## USP40 (USP domain-containing protein) in Gallus gallus

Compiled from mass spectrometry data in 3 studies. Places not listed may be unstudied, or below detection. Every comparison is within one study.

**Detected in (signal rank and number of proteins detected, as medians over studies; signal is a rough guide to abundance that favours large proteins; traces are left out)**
- liver: no. 3100 of 5300 (1 study)
- DT40 cells: no. 3500 of 6100 (1 study)

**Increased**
- chondrogenic micromass cultures from chicken embryonic limb bud chondroprogenitor cells; day 15 vs day 1 of chondrogenic culture: 2.1× (n=3)